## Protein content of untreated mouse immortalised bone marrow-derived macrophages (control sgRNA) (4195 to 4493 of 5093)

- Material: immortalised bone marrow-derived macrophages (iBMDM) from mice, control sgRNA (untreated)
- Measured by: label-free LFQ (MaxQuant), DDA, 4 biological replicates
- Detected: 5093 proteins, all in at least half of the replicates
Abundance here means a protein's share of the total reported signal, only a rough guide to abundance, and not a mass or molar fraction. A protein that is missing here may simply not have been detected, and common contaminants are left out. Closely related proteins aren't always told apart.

{"Rank": 4195, "Gene": "Eef1a2", "Abundance (ppm)": 19, "Seen in": "2/4"}
{"Rank": 4196, "Gene": "Kmt2d", "Abundance (ppm)": 19, "Seen in": "3/4"}
{"Rank": 4197, "Gene": "Rfk", "Abundance (ppm)": 19, "Seen in": "4/4"}
{"Rank": 4198, "Gene": "Alkbh7", "Abundance (ppm)": 19, "Seen in": "4/4"}
{"Rank": 4199, "Gene": "Shprh", "Abundance (ppm)": 19, "Seen in": "4/4"}
{"Rank": 4200, "Gene": "Tm9sf1", "Abundance (ppm)": 19, "Seen in": "4/4"}
{"Rank": 4201, "Gene": "Ssh3", "Abundance (ppm)": 19, "Seen in": "4/4"}
{"Rank": 4202, "Gene": "Rnf149", "Abundance (ppm)": 19, "Seen in": "4/4"}
{"Rank": 4203, "Gene": "Bend3", "Abundance (ppm)": 19, "Seen in": "4/4"}
{"Rank": 4204, "Gene": "Zzef1", "Abundance (ppm)": 19, "Seen in": "4/4"}
{"Rank": 4205, "Gene": "Mgat5", "Abundance (ppm)": 18, "Seen in": "4/4"}
{"Rank": 4206, "Gene": "Clptm1l", "Abundance (ppm)": 18, "Seen in": "3/4"}
{"Rank": 4207, "Gene": "Ttc7a", "Abundance (ppm)": 18, "Seen in": "4/4"}
{"Rank": 4208, "Gene": "Ifi203", "Abundance (ppm)": 18, "Seen in": "4/4"}
{"Rank": 4209, "Gene": "Znf346", "Abundance (ppm)": 18, "Seen in": "4/4"}
{"Rank": 4210, "Gene": "Creld1", "Abundance (ppm)": 18, "Seen in": "3/4"}
{"Rank": 4211, "Gene": "Pomp", "Abundance (ppm)": 18, "Seen in": "4/4"}
{"Rank": 4212, "Gene": "Fpgs", "Abundance (ppm)": 18, "Seen in": "4/4"}
{"Rank": 4213, "Gene": "Usp45", "Abundance (ppm)": 18, "Seen in": "4/4"}
{"Rank": 4214, "Gene": "Acsl1", "Abundance (ppm)": 18, "Seen in": "4/4"}
{"Rank": 4215, "Gene": "Cutc", "Abundance (ppm)": 18, "Seen in": "4/4"}
{"Rank": 4216, "Gene": "Gins1", "Abundance (ppm)": 18, "Seen in": "4/4"}
{"Rank": 4217, "Gene": "Znf277", "Abundance (ppm)": 18, "Seen in": "4/4"}
{"Rank": 4218, "Gene": "Slc38a2", "Abundance (ppm)": 18, "Seen in": "4/4"}
{"Rank": 4219, "Gene": "Rad17", "Abundance (ppm)": 18, "Seen in": "4/4"}
{"Rank": 4220, "Gene": "Echdc1", "Abundance (ppm)": 18, "Seen in": "4/4"}
{"Rank": 4221, "Gene": "Cnot10", "Abundance (ppm)": 18, "Seen in": "4/4"}
{"Rank": 4222, "Gene": "Phactr4", "Abundance (ppm)": 18, "Seen in": "4/4"}
{"Rank": 4223, "Gene": "Lrrc14", "Abundance (ppm)": 18, "Seen in": "4/4"}
{"Rank": 4224, "Gene": "Hira", "Abundance (ppm)": 18, "Seen in": "4/4"}
{"Rank": 4225, "Gene": "Vat1", "Abundance (ppm)": 18, "Seen in": "4/4"}
{"Rank": 4226, "Gene": "Tdrd3", "Abundance (ppm)": 18, "Seen in": "4/4"}
{"Rank": 4227, "Gene": "Avl9", "Abundance (ppm)": 18, "Seen in": "4/4"}
{"Rank": 4228, "Gene": "Pts", "Abundance (ppm)": 18, "Seen in": "4/4"}
{"Rank": 4229, "Gene": "Pbdc1", "Abundance (ppm)": 18, "Seen in": "4/4"}
{"Rank": 4230, "Gene": "Cog5", "Abundance (ppm)": 18, "Seen in": "4/4"}
{"Rank": 4231, "Gene": "Coq4", "Abundance (ppm)": 18, "Seen in": "4/4"}
{"Rank": 4232, "Gene": "Exog", "Abundance (ppm)": 18, "Seen in": "4/4"}
{"Rank": 4233, "Gene": "Pyhin1/Ifi214", "Abundance (ppm)": 18, "Seen in": "4/4"}
{"Rank": 4234, "Gene": "Dcp1a", "Abundance (ppm)": 18, "Seen in": "4/4"}
{"Rank": 4235, "Gene": "Araf", "Abundance (ppm)": 18, "Seen in": "3/4"}
{"Rank": 4236, "Gene": "Nmnat1", "Abundance (ppm)": 18, "Seen in": "4/4"}
{"Rank": 4237, "Gene": "Wdr59", "Abundance (ppm)": 18, "Seen in": "3/4"}
{"Rank": 4238, "Gene": "Atxn2", "Abundance (ppm)": 18, "Seen in": "4/4"}
{"Rank": 4239, "Gene": "Phf12", "Abundance (ppm)": 18, "Seen in": "4/4"}
{"Rank": 4240, "Gene": "Tbc1d1", "Abundance (ppm)": 18, "Seen in": "4/4"}
{"Rank": 4241, "Gene": "Srgap3", "Abundance (ppm)": 18, "Seen in": "4/4"}
{"Rank": 4242, "Gene": "Tent4b", "Abundance (ppm)": 18, "Seen in": "3/4"}
{"Rank": 4243, "Gene": "Slfn9", "Abundance (ppm)": 18, "Seen in": "4/4"}
{"Rank": 4244, "Gene": "Cep250", "Abundance (ppm)": 18, "Seen in": "4/4"}
{"Rank": 4245, "Gene": "Repin1", "Abundance (ppm)": 18, "Seen in": "4/4"}
{"Rank": 4246, "Gene": "Uaca", "Abundance (ppm)": 18, "Seen in": "3/4"}
{"Rank": 4247, "Gene": "Sptlc2", "Abundance (ppm)": 18, "Seen in": "4/4"}
{"Rank": 4248, "Gene": "Obi1", "Abundance (ppm)": 18, "Seen in": "4/4"}
{"Rank": 4249, "Gene": "Hook2", "Abundance (ppm)": 18, "Seen in": "4/4"}
{"Rank": 4250, "Gene": "Ivns1abp", "Abundance (ppm)": 18, "Seen in": "4/4"}
{"Rank": 4251, "Gene": "Ifit1", "Abundance (ppm)": 18, "Seen in": "4/4"}
{"Rank": 4252, "Gene": "Fndc3a", "Abundance (ppm)": 18, "Seen in": "4/4"}
{"Rank": 4253, "Gene": "Thada", "Abundance (ppm)": 18, "Seen in": "4/4"}
{"Rank": 4254, "Gene": "Sugp1", "Abundance (ppm)": 18, "Seen in": "4/4"}
{"Rank": 4255, "Gene": "Spcs3", "Abundance (ppm)": 18, "Seen in": "3/4"}
{"Rank": 4256, "Gene": "Rai1", "Abundance (ppm)": 18, "Seen in": "2/4"}
{"Rank": 4257, "Gene": "Sdf2", "Abundance (ppm)": 18, "Seen in": "4/4"}
{"Rank": 4258, "Gene": "Zmiz1", "Abundance (ppm)": 18, "Seen in": "4/4"}
{"Rank": 4259, "Gene": "Tmem38b", "Abundance (ppm)": 18, "Seen in": "3/4"}
{"Rank": 4260, "Gene": "Ints14", "Abundance (ppm)": 18, "Seen in": "4/4"}
{"Rank": 4261, "Gene": "Tstd2", "Abundance (ppm)": 18, "Seen in": "4/4"}
{"Rank": 4262, "Gene": "Ints6", "Abundance (ppm)": 18, "Seen in": "4/4"}
{"Rank": 4263, "Gene": "Dnajc1", "Abundance (ppm)": 18, "Seen in": "4/4"}
{"Rank": 4264, "Gene": "Ttk", "Abundance (ppm)": 18, "Seen in": "4/4"}
{"Rank": 4265, "Gene": "Znf830", "Abundance (ppm)": 18, "Seen in": "4/4"}
{"Rank": 4266, "Gene": "Pigk", "Abundance (ppm)": 18, "Seen in": "4/4"}
{"Rank": 4267, "Gene": "Wwp2/Wwp1", "Abundance (ppm)": 18, "Seen in": "3/4"}
{"Rank": 4268, "Gene": "Chaf1b", "Abundance (ppm)": 18, "Seen in": "4/4"}
{"Rank": 4269, "Gene": "Chchd6", "Abundance (ppm)": 17, "Seen in": "4/4"}
{"Rank": 4270, "Gene": "Pycr1", "Abundance (ppm)": 17, "Seen in": "3/4"}
{"Rank": 4271, "Gene": "Pgp", "Abundance (ppm)": 17, "Seen in": "4/4"}
{"Rank": 4272, "Gene": "Srbd1", "Abundance (ppm)": 17, "Seen in": "4/4"}
{"Rank": 4273, "Gene": "Txnl4a", "Abundance (ppm)": 17, "Seen in": "4/4"}
{"Rank": 4274, "Gene": "Bloc1s4", "Abundance (ppm)": 17, "Seen in": "4/4"}
{"Rank": 4275, "Gene": "Ttc17", "Abundance (ppm)": 17, "Seen in": "4/4"}
{"Rank": 4276, "Gene": "Cnot6l", "Abundance (ppm)": 17, "Seen in": "4/4"}
{"Rank": 4277, "Gene": "Hip1", "Abundance (ppm)": 17, "Seen in": "3/4"}
{"Rank": 4278, "Gene": "Atr", "Abundance (ppm)": 17, "Seen in": "4/4"}
{"Rank": 4279, "Gene": "Vamp4", "Abundance (ppm)": 17, "Seen in": "4/4"}
{"Rank": 4280, "Gene": "Cryz", "Abundance (ppm)": 17, "Seen in": "4/4"}
{"Rank": 4281, "Gene": "Dennd2a", "Abundance (ppm)": 17, "Seen in": "4/4"}
{"Rank": 4282, "Gene": "Cd151", "Abundance (ppm)": 17, "Seen in": "3/4"}
{"Rank": 4283, "Gene": "Kif21b", "Abundance (ppm)": 17, "Seen in": "4/4"}
{"Rank": 4284, "Gene": "Denr", "Abundance (ppm)": 17, "Seen in": "3/4"}
{"Rank": 4285, "Gene": "Tmbim6", "Abundance (ppm)": 17, "Seen in": "3/4"}
{"Rank": 4286, "Gene": "Use1", "Abundance (ppm)": 17, "Seen in": "4/4"}
{"Rank": 4287, "Gene": "Ndufaf5", "Abundance (ppm)": 17, "Seen in": "3/4"}
{"Rank": 4288, "Gene": "Cc2d1a", "Abundance (ppm)": 17, "Seen in": "3/4"}
{"Rank": 4289, "Gene": "Kat5", "Abundance (ppm)": 17, "Seen in": "4/4"}
{"Rank": 4290, "Gene": "Prkdc", "Abundance (ppm)": 17, "Seen in": "3/4"}
{"Rank": 4291, "Gene": "Dok1", "Abundance (ppm)": 17, "Seen in": "4/4"}
{"Rank": 4292, "Gene": "Qrich1", "Abundance (ppm)": 17, "Seen in": "4/4"}
{"Rank": 4293, "Gene": "Ercc5", "Abundance (ppm)": 17, "Seen in": "4/4"}
{"Rank": 4294, "Gene": "Fbxw8", "Abundance (ppm)": 17, "Seen in": "2/4"}
{"Rank": 4295, "Gene": "Stk38", "Abundance (ppm)": 17, "Seen in": "4/4"}
{"Rank": 4296, "Gene": "Stx18", "Abundance (ppm)": 17, "Seen in": "3/4"}
{"Rank": 4297, "Gene": "Nck1", "Abundance (ppm)": 17, "Seen in": "4/4"}
{"Rank": 4298, "Gene": "Nrp2", "Abundance (ppm)": 17, "Seen in": "4/4"}
{"Rank": 4299, "Gene": "Ifrd2", "Abundance (ppm)": 17, "Seen in": "4/4"}
{"Rank": 4300, "Gene": "Wdr70", "Abundance (ppm)": 17, "Seen in": "4/4"}
{"Rank": 4301, "Gene": "Kansl2", "Abundance (ppm)": 17, "Seen in": "4/4"}
{"Rank": 4302, "Gene": "Rbfa", "Abundance (ppm)": 17, "Seen in": "4/4"}
{"Rank": 4303, "Gene": "Brip1", "Abundance (ppm)": 17, "Seen in": "4/4"}
{"Rank": 4304, "Gene": "Sirt7", "Abundance (ppm)": 17, "Seen in": "4/4"}
{"Rank": 4305, "Gene": "B3glct", "Abundance (ppm)": 17, "Seen in": "4/4"}
{"Rank": 4306, "Gene": "Hdac3", "Abundance (ppm)": 17, "Seen in": "4/4"}
{"Rank": 4307, "Gene": "Mtarc2", "Abundance (ppm)": 17, "Seen in": "4/4"}
{"Rank": 4308, "Gene": "Cdan1", "Abundance (ppm)": 17, "Seen in": "3/4"}
{"Rank": 4309, "Gene": "Toe1", "Abundance (ppm)": 17, "Seen in": "4/4"}
{"Rank": 4310, "Gene": "Eif4enif1", "Abundance (ppm)": 17, "Seen in": "4/4"}
{"Rank": 4311, "Gene": "Ccm2", "Abundance (ppm)": 17, "Seen in": "4/4"}
{"Rank": 4312, "Gene": "Bmp2k", "Abundance (ppm)": 17, "Seen in": "4/4"}
{"Rank": 4313, "Gene": "Akap9", "Abundance (ppm)": 17, "Seen in": "4/4"}
{"Rank": 4314, "Gene": "Rbm12b2/Rbm12b1", "Abundance (ppm)": 17, "Seen in": "4/4"}
{"Rank": 4315, "Gene": "Sub1", "Abundance (ppm)": 17, "Seen in": "4/4"}
{"Rank": 4316, "Gene": "Rab32", "Abundance (ppm)": 17, "Seen in": "4/4"}
{"Rank": 4317, "Gene": "Pkmyt1", "Abundance (ppm)": 17, "Seen in": "4/4"}
{"Rank": 4318, "Gene": "Q8BGC1", "Abundance (ppm)": 17, "Seen in": "3/4"}
{"Rank": 4319, "Gene": "Foxj3", "Abundance (ppm)": 17, "Seen in": "4/4"}
{"Rank": 4320, "Gene": "Unc119b", "Abundance (ppm)": 17, "Seen in": "2/4"}
{"Rank": 4321, "Gene": "Parp4", "Abundance (ppm)": 17, "Seen in": "4/4"}
{"Rank": 4322, "Gene": "Pik3r5", "Abundance (ppm)": 17, "Seen in": "4/4"}
{"Rank": 4323, "Gene": "Cnp", "Abundance (ppm)": 17, "Seen in": "4/4"}
{"Rank": 4324, "Gene": "Rnaset2b/Rnaset2a", "Abundance (ppm)": 17, "Seen in": "3/4"}
{"Rank": 4325, "Gene": "Ndufb1", "Abundance (ppm)": 17, "Seen in": "3/4"}
{"Rank": 4326, "Gene": "Aven", "Abundance (ppm)": 17, "Seen in": "4/4"}
{"Rank": 4327, "Gene": "Surf6", "Abundance (ppm)": 17, "Seen in": "4/4"}
{"Rank": 4328, "Gene": "Iba57", "Abundance (ppm)": 17, "Seen in": "4/4"}
{"Rank": 4329, "Gene": "Rnf115", "Abundance (ppm)": 17, "Seen in": "4/4"}
{"Rank": 4330, "Gene": "Ints11", "Abundance (ppm)": 17, "Seen in": "4/4"}
{"Rank": 4331, "Gene": "Nuf2", "Abundance (ppm)": 17, "Seen in": "4/4"}
{"Rank": 4332, "Gene": "Ccnk", "Abundance (ppm)": 17, "Seen in": "4/4"}
{"Rank": 4333, "Gene": "Spag5", "Abundance (ppm)": 17, "Seen in": "3/4"}
{"Rank": 4334, "Gene": "Dusp11", "Abundance (ppm)": 16, "Seen in": "3/4"}
{"Rank": 4335, "Gene": "Pik3c2a", "Abundance (ppm)": 16, "Seen in": "4/4"}
{"Rank": 4336, "Gene": "Trip10", "Abundance (ppm)": 16, "Seen in": "4/4"}
{"Rank": 4337, "Gene": "Atn1", "Abundance (ppm)": 16, "Seen in": "4/4"}
{"Rank": 4338, "Gene": "Maea", "Abundance (ppm)": 16, "Seen in": "4/4"}
{"Rank": 4339, "Gene": "Cpeb4", "Abundance (ppm)": 16, "Seen in": "4/4"}
{"Rank": 4340, "Gene": "Spry4", "Abundance (ppm)": 16, "Seen in": "3/4"}
{"Rank": 4341, "Gene": "Knop1", "Abundance (ppm)": 16, "Seen in": "4/4"}
{"Rank": 4342, "Gene": "Fbxo3", "Abundance (ppm)": 16, "Seen in": "4/4"}
{"Rank": 4343, "Gene": "Gmpr", "Abundance (ppm)": 16, "Seen in": "4/4"}
{"Rank": 4344, "Gene": "Mbnl2", "Abundance (ppm)": 16, "Seen in": "2/4"}
{"Rank": 4345, "Gene": "Stxbp5", "Abundance (ppm)": 16, "Seen in": "4/4"}
{"Rank": 4346, "Gene": "Glul", "Abundance (ppm)": 16, "Seen in": "3/4"}
{"Rank": 4347, "Gene": "Pdcd2", "Abundance (ppm)": 16, "Seen in": "4/4"}
{"Rank": 4348, "Gene": "Ppm1l", "Abundance (ppm)": 16, "Seen in": "4/4"}
{"Rank": 4349, "Gene": "Abi3", "Abundance (ppm)": 16, "Seen in": "4/4"}
{"Rank": 4350, "Gene": "Elp6", "Abundance (ppm)": 16, "Seen in": "4/4"}
{"Rank": 4351, "Gene": "Rlim", "Abundance (ppm)": 16, "Seen in": "4/4"}
{"Rank": 4352, "Gene": "Cnnm4", "Abundance (ppm)": 16, "Seen in": "4/4"}
{"Rank": 4353, "Gene": "Mcee", "Abundance (ppm)": 16, "Seen in": "4/4"}
{"Rank": 4354, "Gene": "Tle1", "Abundance (ppm)": 16, "Seen in": "4/4"}
{"Rank": 4355, "Gene": "Oard1", "Abundance (ppm)": 16, "Seen in": "3/4"}
{"Rank": 4356, "Gene": "Chkb", "Abundance (ppm)": 16, "Seen in": "4/4"}
{"Rank": 4357, "Gene": "Yeats2", "Abundance (ppm)": 16, "Seen in": "4/4"}
{"Rank": 4358, "Gene": "Rangrf", "Abundance (ppm)": 16, "Seen in": "4/4"}
{"Rank": 4359, "Gene": "Pikfyve", "Abundance (ppm)": 16, "Seen in": "3/4"}
{"Rank": 4360, "Gene": "Ncoa2", "Abundance (ppm)": 16, "Seen in": "4/4"}
{"Rank": 4361, "Gene": "Sgf29", "Abundance (ppm)": 16, "Seen in": "4/4"}
{"Rank": 4362, "Gene": "Uxs1", "Abundance (ppm)": 16, "Seen in": "3/4"}
{"Rank": 4363, "Gene": "Cdt1", "Abundance (ppm)": 16, "Seen in": "2/4"}
{"Rank": 4364, "Gene": "Rala", "Abundance (ppm)": 16, "Seen in": "4/4"}
{"Rank": 4365, "Gene": "Rfx1", "Abundance (ppm)": 16, "Seen in": "4/4"}
{"Rank": 4366, "Gene": "Hpf1", "Abundance (ppm)": 16, "Seen in": "4/4"}
{"Rank": 4367, "Gene": "Mrpl20", "Abundance (ppm)": 16, "Seen in": "4/4"}
{"Rank": 4368, "Gene": "Vars2", "Abundance (ppm)": 16, "Seen in": "4/4"}
{"Rank": 4369, "Gene": "Sntb2", "Abundance (ppm)": 16, "Seen in": "4/4"}
{"Rank": 4370, "Gene": "Lage3", "Abundance (ppm)": 16, "Seen in": "3/4"}
{"Rank": 4371, "Gene": "Tab2", "Abundance (ppm)": 16, "Seen in": "3/4"}
{"Rank": 4372, "Gene": "Dnaaf2", "Abundance (ppm)": 16, "Seen in": "3/4"}
{"Rank": 4373, "Gene": "Arhgap15", "Abundance (ppm)": 16, "Seen in": "4/4"}
{"Rank": 4374, "Gene": "Ap5b1", "Abundance (ppm)": 16, "Seen in": "3/4"}
{"Rank": 4375, "Gene": "Slc44a1", "Abundance (ppm)": 16, "Seen in": "4/4"}
{"Rank": 4376, "Gene": "Wdfy3", "Abundance (ppm)": 16, "Seen in": "4/4"}
{"Rank": 4377, "Gene": "Tnfrsf26", "Abundance (ppm)": 16, "Seen in": "4/4"}
{"Rank": 4378, "Gene": "Sinhcaf", "Abundance (ppm)": 16, "Seen in": "4/4"}
{"Rank": 4379, "Gene": "Ercc6l", "Abundance (ppm)": 16, "Seen in": "4/4"}
{"Rank": 4380, "Gene": "Mafg", "Abundance (ppm)": 16, "Seen in": "4/4"}
{"Rank": 4381, "Gene": "Ube4a", "Abundance (ppm)": 16, "Seen in": "4/4"}
{"Rank": 4382, "Gene": "Map2k7", "Abundance (ppm)": 16, "Seen in": "4/4"}
{"Rank": 4383, "Gene": "Q91V76", "Abundance (ppm)": 16, "Seen in": "4/4"}
{"Rank": 4384, "Gene": "Lrba", "Abundance (ppm)": 16, "Seen in": "4/4"}
{"Rank": 4385, "Gene": "Itprip", "Abundance (ppm)": 16, "Seen in": "4/4"}
{"Rank": 4386, "Gene": "Haus1", "Abundance (ppm)": 16, "Seen in": "3/4"}
{"Rank": 4387, "Gene": "Gm2a", "Abundance (ppm)": 16, "Seen in": "4/4"}
{"Rank": 4388, "Gene": "Ric8a", "Abundance (ppm)": 16, "Seen in": "4/4"}
{"Rank": 4389, "Gene": "Lrsam1", "Abundance (ppm)": 16, "Seen in": "4/4"}
{"Rank": 4390, "Gene": "Irak2", "Abundance (ppm)": 16, "Seen in": "4/4"}
{"Rank": 4391, "Gene": "Ccdc59", "Abundance (ppm)": 16, "Seen in": "4/4"}
{"Rank": 4392, "Gene": "Shkbp1", "Abundance (ppm)": 16, "Seen in": "3/4"}
{"Rank": 4393, "Gene": "Prkag1", "Abundance (ppm)": 16, "Seen in": "4/4"}
{"Rank": 4394, "Gene": "Ddhd1", "Abundance (ppm)": 16, "Seen in": "2/4"}
{"Rank": 4395, "Gene": "Tasor", "Abundance (ppm)": 16, "Seen in": "3/4"}
{"Rank": 4396, "Gene": "Tango6", "Abundance (ppm)": 16, "Seen in": "4/4"}
{"Rank": 4397, "Gene": "Aoah", "Abundance (ppm)": 16, "Seen in": "4/4"}
{"Rank": 4398, "Gene": "Hpgds", "Abundance (ppm)": 16, "Seen in": "3/4"}
{"Rank": 4399, "Gene": "Phf10", "Abundance (ppm)": 16, "Seen in": "3/4"}
{"Rank": 4400, "Gene": "Ap4b1", "Abundance (ppm)": 16, "Seen in": "4/4"}
{"Rank": 4401, "Gene": "Paf1", "Abundance (ppm)": 16, "Seen in": "4/4"}
{"Rank": 4402, "Gene": "Vcpkmt", "Abundance (ppm)": 16, "Seen in": "4/4"}
{"Rank": 4403, "Gene": "Usp30", "Abundance (ppm)": 16, "Seen in": "4/4"}
{"Rank": 4404, "Gene": "Bin3", "Abundance (ppm)": 16, "Seen in": "4/4"}
{"Rank": 4405, "Gene": "Atp9b", "Abundance (ppm)": 15, "Seen in": "4/4"}
{"Rank": 4406, "Gene": "Rusf1", "Abundance (ppm)": 15, "Seen in": "4/4"}
{"Rank": 4407, "Gene": "Zdhhc5", "Abundance (ppm)": 15, "Seen in": "4/4"}
{"Rank": 4408, "Gene": "Alkbh6", "Abundance (ppm)": 15, "Seen in": "3/4"}
{"Rank": 4409, "Gene": "Flad1", "Abundance (ppm)": 15, "Seen in": "4/4"}
{"Rank": 4410, "Gene": "Arih2", "Abundance (ppm)": 15, "Seen in": "3/4"}
{"Rank": 4411, "Gene": "Commd4", "Abundance (ppm)": 15, "Seen in": "4/4"}
{"Rank": 4412, "Gene": "Smcr8", "Abundance (ppm)": 15, "Seen in": "4/4"}
{"Rank": 4413, "Gene": "Nubpl", "Abundance (ppm)": 15, "Seen in": "3/4"}
{"Rank": 4414, "Gene": "Arfgef3", "Abundance (ppm)": 15, "Seen in": "4/4"}
{"Rank": 4415, "Gene": "Zcchc2", "Abundance (ppm)": 15, "Seen in": "4/4"}
{"Rank": 4416, "Gene": "Ina", "Abundance (ppm)": 15, "Seen in": "4/4"}
{"Rank": 4417, "Gene": "Pik3r6", "Abundance (ppm)": 15, "Seen in": "4/4"}
{"Rank": 4418, "Gene": "H1-0", "Abundance (ppm)": 15, "Seen in": "3/4"}
{"Rank": 4419, "Gene": "Snrpf", "Abundance (ppm)": 15, "Seen in": "4/4"}
{"Rank": 4420, "Gene": "Oas2", "Abundance (ppm)": 15, "Seen in": "4/4"}
{"Rank": 4421, "Gene": "Nrde2", "Abundance (ppm)": 15, "Seen in": "4/4"}
{"Rank": 4422, "Gene": "Sirt1", "Abundance (ppm)": 15, "Seen in": "4/4"}
{"Rank": 4423, "Gene": "Golph3", "Abundance (ppm)": 15, "Seen in": "2/4"}
{"Rank": 4424, "Gene": "Vamp3/Vamp2", "Abundance (ppm)": 15, "Seen in": "3/4"}
{"Rank": 4425, "Gene": "Trappc13", "Abundance (ppm)": 15, "Seen in": "3/4"}
{"Rank": 4426, "Gene": "Cd2bp2", "Abundance (ppm)": 15, "Seen in": "4/4"}
{"Rank": 4427, "Gene": "Tradd", "Abundance (ppm)": 15, "Seen in": "3/4"}
{"Rank": 4428, "Gene": "Mtmr2", "Abundance (ppm)": 15, "Seen in": "4/4"}
{"Rank": 4429, "Gene": "Extl2", "Abundance (ppm)": 15, "Seen in": "3/4"}
{"Rank": 4430, "Gene": "Lsm6", "Abundance (ppm)": 15, "Seen in": "4/4"}
{"Rank": 4431, "Gene": "Tet3", "Abundance (ppm)": 15, "Seen in": "4/4"}
{"Rank": 4432, "Gene": "Fes", "Abundance (ppm)": 15, "Seen in": "4/4"}
{"Rank": 4433, "Gene": "Lrrk1", "Abundance (ppm)": 15, "Seen in": "3/4"}
{"Rank": 4434, "Gene": "Grpel2", "Abundance (ppm)": 15, "Seen in": "4/4"}
{"Rank": 4435, "Gene": "Stxbp1", "Abundance (ppm)": 15, "Seen in": "4/4"}
{"Rank": 4436, "Gene": "Manea", "Abundance (ppm)": 15, "Seen in": "4/4"}
{"Rank": 4437, "Gene": "Pacsin1", "Abundance (ppm)": 15, "Seen in": "2/4"}
{"Rank": 4438, "Gene": "Mars2", "Abundance (ppm)": 15, "Seen in": "4/4"}
{"Rank": 4439, "Gene": "Rasal3", "Abundance (ppm)": 15, "Seen in": "4/4"}
{"Rank": 4440, "Gene": "Trmt10c", "Abundance (ppm)": 15, "Seen in": "4/4"}
{"Rank": 4441, "Gene": "Dhrs7b", "Abundance (ppm)": 15, "Seen in": "4/4"}
{"Rank": 4442, "Gene": "Srsf4", "Abundance (ppm)": 15, "Seen in": "4/4"}
{"Rank": 4443, "Gene": "Pan3", "Abundance (ppm)": 15, "Seen in": "3/4"}
{"Rank": 4444, "Gene": "Nckap5l", "Abundance (ppm)": 15, "Seen in": "3/4"}
{"Rank": 4445, "Gene": "Dmac2", "Abundance (ppm)": 15, "Seen in": "4/4"}
{"Rank": 4446, "Gene": "Snx30", "Abundance (ppm)": 15, "Seen in": "3/4"}
{"Rank": 4447, "Gene": "Dffb", "Abundance (ppm)": 15, "Seen in": "4/4"}
{"Rank": 4448, "Gene": "Mcm10", "Abundance (ppm)": 15, "Seen in": "4/4"}
{"Rank": 4449, "Gene": "Mtss1", "Abundance (ppm)": 15, "Seen in": "4/4"}
{"Rank": 4450, "Gene": "Hmg20a", "Abundance (ppm)": 15, "Seen in": "4/4"}
{"Rank": 4451, "Gene": "Ercc4", "Abundance (ppm)": 15, "Seen in": "4/4"}
{"Rank": 4452, "Gene": "Dda1", "Abundance (ppm)": 15, "Seen in": "4/4"}
{"Rank": 4453, "Gene": "Cdc42bpb", "Abundance (ppm)": 15, "Seen in": "4/4"}
{"Rank": 4454, "Gene": "Pick1", "Abundance (ppm)": 15, "Seen in": "4/4"}
{"Rank": 4455, "Gene": "Lxn", "Abundance (ppm)": 15, "Seen in": "4/4"}
{"Rank": 4456, "Gene": "Cmtr2", "Abundance (ppm)": 15, "Seen in": "4/4"}
{"Rank": 4457, "Gene": "Acsf2", "Abundance (ppm)": 15, "Seen in": "4/4"}
{"Rank": 4458, "Gene": "Pacc1", "Abundance (ppm)": 15, "Seen in": "4/4"}
{"Rank": 4459, "Gene": "Lgals9", "Abundance (ppm)": 15, "Seen in": "4/4"}
{"Rank": 4460, "Gene": "Tent4a", "Abundance (ppm)": 15, "Seen in": "4/4"}
{"Rank": 4461, "Gene": "St7", "Abundance (ppm)": 15, "Seen in": "4/4"}
{"Rank": 4462, "Gene": "Slc19a1", "Abundance (ppm)": 15, "Seen in": "4/4"}
{"Rank": 4463, "Gene": "Map3k5", "Abundance (ppm)": 15, "Seen in": "4/4"}
{"Rank": 4464, "Gene": "Mrm3", "Abundance (ppm)": 15, "Seen in": "4/4"}
{"Rank": 4465, "Gene": "Gtpbp10", "Abundance (ppm)": 15, "Seen in": "4/4"}
{"Rank": 4466, "Gene": "Anapc4", "Abundance (ppm)": 15, "Seen in": "4/4"}
{"Rank": 4467, "Gene": "Xxylt1", "Abundance (ppm)": 15, "Seen in": "4/4"}
{"Rank": 4468, "Gene": "Cic", "Abundance (ppm)": 15, "Seen in": "4/4"}
{"Rank": 4469, "Gene": "Oasl1", "Abundance (ppm)": 15, "Seen in": "4/4"}
{"Rank": 4470, "Gene": "Nudt16", "Abundance (ppm)": 15, "Seen in": "3/4"}
{"Rank": 4471, "Gene": "Dnajc5", "Abundance (ppm)": 15, "Seen in": "4/4"}
{"Rank": 4472, "Gene": "Ndufaf4", "Abundance (ppm)": 15, "Seen in": "4/4"}
{"Rank": 4473, "Gene": "Cog4", "Abundance (ppm)": 15, "Seen in": "4/4"}
{"Rank": 4474, "Gene": "Farp1", "Abundance (ppm)": 15, "Seen in": "4/4"}
{"Rank": 4475, "Gene": "Cenatac", "Abundance (ppm)": 15, "Seen in": "4/4"}
{"Rank": 4476, "Gene": "Cobll1", "Abundance (ppm)": 14, "Seen in": "4/4"}
{"Rank": 4477, "Gene": "Fbxo11", "Abundance (ppm)": 14, "Seen in": "4/4"}
{"Rank": 4478, "Gene": "Stx2", "Abundance (ppm)": 14, "Seen in": "4/4"}
{"Rank": 4479, "Gene": "Hgh1", "Abundance (ppm)": 14, "Seen in": "4/4"}
{"Rank": 4480, "Gene": "Ctnnd2", "Abundance (ppm)": 14, "Seen in": "4/4"}
{"Rank": 4481, "Gene": "Tec", "Abundance (ppm)": 14, "Seen in": "2/4"}
{"Rank": 4482, "Gene": "Tm7sf3", "Abundance (ppm)": 14, "Seen in": "4/4"}
{"Rank": 4483, "Gene": "Ttc39b", "Abundance (ppm)": 14, "Seen in": "4/4"}
{"Rank": 4484, "Gene": "Stk16", "Abundance (ppm)": 14, "Seen in": "4/4"}
{"Rank": 4485, "Gene": "Acot13", "Abundance (ppm)": 14, "Seen in": "4/4"}
{"Rank": 4486, "Gene": "Sulf2", "Abundance (ppm)": 14, "Seen in": "4/4"}
{"Rank": 4487, "Gene": "Cmss1", "Abundance (ppm)": 14, "Seen in": "4/4"}
{"Rank": 4488, "Gene": "Appbp2", "Abundance (ppm)": 14, "Seen in": "4/4"}
{"Rank": 4489, "Gene": "Pmvk", "Abundance (ppm)": 14, "Seen in": "4/4"}
{"Rank": 4490, "Gene": "Icam1", "Abundance (ppm)": 14, "Seen in": "4/4"}
{"Rank": 4491, "Gene": "Dennd6a", "Abundance (ppm)": 14, "Seen in": "4/4"}
{"Rank": 4492, "Gene": "Recql4", "Abundance (ppm)": 14, "Seen in": "3/4"}
{"Rank": 4493, "Gene": "Anks1a", "Abundance (ppm)": 14, "Seen in": "4/4"}